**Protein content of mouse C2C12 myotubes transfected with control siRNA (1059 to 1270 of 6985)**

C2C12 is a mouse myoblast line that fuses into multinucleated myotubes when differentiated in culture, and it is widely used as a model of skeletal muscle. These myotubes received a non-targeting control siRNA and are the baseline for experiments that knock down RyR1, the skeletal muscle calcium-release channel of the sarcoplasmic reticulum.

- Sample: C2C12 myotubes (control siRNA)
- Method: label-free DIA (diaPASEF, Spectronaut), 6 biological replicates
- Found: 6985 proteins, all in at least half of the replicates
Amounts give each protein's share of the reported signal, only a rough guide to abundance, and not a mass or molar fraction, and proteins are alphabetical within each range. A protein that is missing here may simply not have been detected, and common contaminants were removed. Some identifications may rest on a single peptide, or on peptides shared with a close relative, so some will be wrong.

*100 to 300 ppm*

| Symbol | Protein |
| --- | --- |
| Abcb8 | Mitochondrial potassium channel ATP-binding subunit |
| Ablim2 | Actin-binding LIM protein 2 |
| Abracl | Costars family protein ABRACL |
| Acadsb | Short/branched chain specific acyl-CoA dehydrogenase, mitochondrial |
| Acin1 | Apoptotic chromatin condensation inducer in the nucleus |
| Acot13 | Acyl-coenzyme A thioesterase 13 |
| Acp6 | Lysophosphatidic acid phosphatase type 6 |
| Actg1 | Actin, cytoplasmic 2 |
| Adss1 | Adenylosuccinate synthetase isozyme 1 |
| Aimp2 | Aminoacyl tRNA synthase complex-interacting multifunctional protein 2 |
| Akap1 | A-kinase anchor protein 1, mitochondrial |
| Akr7a2 | Aflatoxin B1 aldehyde reductase member 2 |
| Amacr | Alpha-methylacyl-CoA racemase |
| Aqp5 | Aquaporin-5 |
| Arf5 | ADP-ribosylation factor 5 |
| Asah1 | Acid ceramidase |
| Atp6v0a1 | V-type proton ATPase 116 kDa subunit a 1 |
| Atp6v1e1 | V-type proton ATPase subunit E 1 |
| Bag2 | BAG family molecular chaperone regulator 2 |
| Bgn | Biglycan |
| Cacnb1 | Voltage-dependent L-type calcium channel subunit beta-1 |
| Camk2d | Calcium/calmodulin-dependent protein kinase type II subunit delta |
| Cat | Catalase |
| Cbx1 | Chromobox protein homolog 1 |
| Ccar2 | Cell cycle and apoptosis regulator protein 2 |
| Cd63 | CD63 antigen |
| Cdv3 | Protein CDV3 |
| Celf2 | CUGBP Elav-like family member 2 |
| Chrna1 | Acetylcholine receptor subunit alpha |
| Chrnb1 | Acetylcholine receptor subunit beta |
| Clic4 | Chloride intracellular channel protein 4 |
| Clint1 | Clathrin interactor 1 |
| Clpp | ATP-dependent Clp protease proteolytic subunit, mitochondrial |
| Cltb | Clathrin light chain B |
| Cmas | N-acylneuraminate cytidylyltransferase |
| Cmpk1 | UMP-CMP kinase |
| Cnbp | CCHC-type zinc finger nucleic acid binding protein |
| Col1a1 | Collagen alpha-1(I) chain |
| Colgalt1 | Procollagen galactosyltransferase 1 |
| Cops9 | COP9 signalosome complex subunit 9 |
| Cox17 | Cytochrome c oxidase copper chaperone |
| Cox7a2l | Cytochrome c oxidase subunit 7A2-like, mitochondrial |
| Cpne8 | Copine-8 |
| Cpsf6 | Cleavage and polyadenylation specificity factor subunit 6 |
| Cpsf7 | Cleavage and polyadenylation specificity factor subunit 7 |
| Crip1 | Cysteine-rich protein 1 |
| Csnk2a1 | Casein kinase II subunit alpha |
| Csrp1 | Cysteine and glycine-rich protein 1 |
| Ctbp1 | C-terminal-binding protein 1 |
| Ctnnbl1 | Beta-catenin-like protein 1 |
| Cyp51a1 | Lanosterol 14-alpha demethylase |
| Dbn1 | Drebrin |
| Dctn2 | Dynactin subunit 2 |
| Dctn3 | Dynactin subunit 3 |
| Ddt | D-dopachrome decarboxylase |
| Dhrs7 | Dehydrogenase/reductase SDR family member 7 |
| Dhx15 | ATP-dependent RNA helicase DHX15 |
| Dpysl2 | Dihydropyrimidinase-related protein 2 |
| Dst | Dystonin |
| Dync1li1 | Cytoplasmic dynein 1 light intermediate chain 1 |
| Edc4 | Enhancer of mRNA-decapping protein 4 |
| Eif2s3x | Eukaryotic translation initiation factor 2 subunit 3, X-linked |
| Eif3j1 | Eukaryotic translation initiation factor 3 subunit J-A |
| Eif3k | Eukaryotic translation initiation factor 3 subunit K |
| Eif3l | Eukaryotic translation initiation factor 3 subunit L |
| Eif4a1 | Eukaryotic initiation factor 4A-I |
| Eloc | Elongin-C |
| Eps15l1 | Epidermal growth factor receptor substrate 15-like 1 |
| FAM120A | Constitutive coactivator of PPAR-gamma-like protein 1 |
| Fam98a | Protein FAM98A |
| Fkbp2 | Peptidyl-prolyl cis-trans isomerase FKBP2 |
| Fkbp3 | Peptidyl-prolyl cis-trans isomerase FKBP3 |
| Fscn1 | Fascin |
| Gigyf2 | GRB10-interacting GYF protein 2 |
| Gm43738 | Predicted gene 43738 |
| Gna11 | Guanine nucleotide-binding protein subunit alpha-11 |
| Gpd1l | Glycerol-3-phosphate dehydrogenase 1-like protein |
| Gpx8 | Probable glutathione peroxidase 8 |
| Gusb | Beta-glucuronidase |
| Hccs | Holocytochrome c-type synthase |
| Hdac2 | Histone deacetylase 2 |
| Hmgcl | Hydroxymethylglutaryl-CoA lyase, mitochondrial |
| Hmox1 | Heme oxygenase 1 |
| Hnrnph3 | Heterogeneous nuclear ribonucleoprotein H3 |
| Hrc | Histidine-rich calcium-binding protein |
| Hspb8 | Heat shock protein beta-8 |
| Idh1 | Isocitrate dehydrogenase [NADP] cytoplasmic |
| Ilf2 | Interleukin enhancer-binding factor 2 |
| Ipo4 | Importin-4 |
| Itgav | Integrin alpha-V |
| Kif22 | Kinesin-like protein KIF22 |
| Klc1 | Kinesin light chain 1 |
| Larp1 | La-related protein 1 |
| Lclat1 | Lysocardiolipin acyltransferase 1 |
| Ldb3 | LIM domain-binding protein 3 |
| Lgmn | Legumain |
| Lmf2 | Lipase maturation factor 2 |
| Lmod3 | Leiomodin-3 |
| Lmtk2 | Serine/threonine-protein kinase LMTK2 |
| Lnpk | Endoplasmic reticulum junction formation protein lunapark |
| Lsm3 | U6 snRNA-associated Sm-like protein LSm3 |
| Lypla1 | Acyl-protein thioesterase 1 |
| Map1lc3a | Microtubule-associated protein 1 light chain 3 alpha |
| Map7d1 | MAP7 domain-containing protein 1 |
| Mapk1 | Mitogen-activated protein kinase 1 |
| Mccc2 | Methylcrotonoyl-CoA carboxylase beta chain, mitochondrial |
| Mecr | Enoyl-[acyl-carrier-protein] reductase, mitochondrial |
| Mesd | LRP chaperone MESD |
| Mfge8 | Lactadherin |
| Mmut | Methylmalonyl-CoA mutase, mitochondrial |
| Mob4 | MOB-like protein phocein |
| Mrpl13 | Large ribosomal subunit protein uL13m |
| Mrpl15 | Large ribosomal subunit protein uL15m |
| Mrpl38 | Large ribosomal subunit protein mL38 |
| Mrpl39 | Large ribosomal subunit protein mL39 |
| Mrpl58 | Large ribosomal subunit protein mL62 |
| Mrps27 | Small ribosomal subunit protein mS27 |
| Mtco1 | Cytochrome c oxidase subunit 1 |
| Mxra7 | Matrix-remodeling-associated protein 7 |
| Mydgf | Myeloid-derived growth factor |
| Myef2 | Myelin expression factor 2 |
| Naxd | ATP-dependent (S)-NAD(P)H-hydrate dehydratase |
| Nenf | Neudesin |
| Neu1 | Sialidase-1 |
| Niban2 | Protein Niban 2 |
| Nploc4 | Nuclear protein localization protein 4 homolog |
| Nras | GTPase NRas |
| Nup93 | Nuclear pore complex protein Nup93 |
| Obscn | Obscurin |
| Pccb | Propionyl-CoA carboxylase beta chain, mitochondrial |
| Pdcd6ip | Programmed cell death 6-interacting protein |
| Pdlim1 | PDZ and LIM domain protein 1 |
| Pdlim7 | PDZ and LIM domain protein 7 |
| Pex14 | Peroxisomal membrane protein PEX14 |
| Plod3 | Multifunctional procollagen lysine hydroxylase and glycosyltransferase LH3 |
| Pls3 | Plastin-3 |
| Ppfibp1 | Liprin-beta-1 |
| Ppp1r12a | Protein phosphatase 1 regulatory subunit 12A |
| Ppwd1 | Peptidylprolyl isomerase domain and WD repeat-containing protein 1 |
| Prpf40a | Pre-mRNA-processing factor 40 homolog A |
| Psip1 | PC4 and SFRS1-interacting protein |
| Psma3 | Proteasome subunit alpha type-3 |
| Psma6 | Proteasome subunit alpha type-6 |
| Psmb5 | Proteasome subunit beta type-5 |
| Psmc5 | 26S proteasome regulatory subunit 8 |
| Psmd7 | 26S proteasome non-ATPase regulatory subunit 7 |
| Psmd8 | 26S proteasome non-ATPase regulatory subunit 8 |
| Ptges2 | Prostaglandin E synthase 2 |
| Ptgfrn | Prostaglandin F2 receptor negative regulator |
| Puf60 | Poly(U)-binding-splicing factor PUF60 |
| Pycr2 | Pyrroline-5-carboxylate reductase 2 |
| Rab21 | Ras-related protein Rab-21 |
| Rab3gap2 | Rab3 GTPase-activating protein non-catalytic subunit |
| Rab5a | Ras-related protein Rab-5A |
| Rala | Ras-related protein Ral-A |
| Ranbp1 | Ran-specific GTPase-activating protein |
| Rbfox2 | RNA binding protein fox-1 homolog 2 |
| Rbm39 | RNA-binding protein 39 |
| Rhoc | Rho-related GTP-binding protein RhoC |
| Rpl32 | Large ribosomal subunit protein eL32 |
| Rras2 | Ras-related protein R-Ras2 |
| Rtn3 | Reticulon-3 |
| Sart3 | Spliceosome associated factor 3, U4/U6 recycling protein |
| Scpep1 | Retinoid-inducible serine carboxypeptidase |
| Scrib | Protein scribble homolog |
| Sdhc | Succinate dehydrogenase cytochrome b560 subunit, mitochondrial |
| Sec24c | Sec24-related gene family, member C (S. cerevisiae) |
| Sec63 | Translocation protein SEC63 homolog |
| Sept7 | Septin 7 |
| Septin2 | Septin-2 |
| Septin9 | Septin-9 |
| Sf1 | Splicing factor 1 |
| Sf3a1 | Splicing factor 3A subunit 1 |
| Sgta | Small glutamine-rich tetratricopeptide repeat-containing protein alpha |
| Shmt1 | Serine hydroxymethyltransferase, cytosolic |
| Slc25a20 | Mitochondrial carnitine/acylcarnitine carrier protein |
| Slc44a2 | Choline transporter-like protein 2 |
| Smc5 | Structural maintenance of chromosomes protein 5 |
| Snrpa | U1 small nuclear ribonucleoprotein A |
| Snx3 | Sorting nexin-3 |
| Srsf10 | Serine/arginine-rich splicing factor 10 |
| Ssbp1 | Single-stranded DNA binding protein 1 |
| Ssr2 | Translocon-associated protein subunit beta |
| Ssrp1 | FACT complex subunit SSRP1 |
| Stx7 | Syntaxin-7 |
| Suclg2 | Succinate--CoA ligase [GDP-forming] subunit beta, mitochondrial |
| Svil | Supervillin |
| Syne1 | Nesprin-1 |
| Taco1 | Translational activator of cytochrome c oxidase 1 |
| Tagln | Transgelin |
| Thrap3 | Thyroid hormone receptor-associated protein 3 |
| Timm13 | Mitochondrial import inner membrane translocase subunit Tim13 |
| Timm8a1 | Mitochondrial import inner membrane translocase subunit Tim8 A |
| Tmed4 | Transmembrane emp24 domain-containing protein 4 |
| Tmx1 | Thioredoxin-related transmembrane protein 1 |
| Tomm22 | Mitochondrial import receptor subunit TOM22 homolog |
| Top1 | DNA topoisomerase 1 |
| TREMBL:Q1RMK2 | (Bos taurus) IGHM protein |
| Tspan6 | Tetraspanin-6 |
| U2af1 | Splicing factor U2AF 35 kDa subunit |
| U2surp | U2 snRNP-associated SURP motif-containing protein |
| Uap1l1 | UDP-N-acetylhexosamine pyrophosphorylase-like protein 1 |
| Uqcr11 | Cytochrome b-c1 complex subunit 10 |
| Usp14 | Ubiquitin carboxyl-terminal hydrolase 14 |
| Usp5 | Ubiquitin carboxyl-terminal hydrolase 5 |
| Vars1 | Valine--tRNA ligase |
| Vwa5a | von Willebrand factor A domain-containing protein 5A |
| Vwa8 | von Willebrand factor A domain-containing protein 8 |
| Xirp2 | Xin actin-binding repeat-containing protein 2 |
| Yipf5 | Protein YIPF5 |
| Ywhah | 14-3-3 protein eta |
| Ywhaq | 14-3-3 protein theta |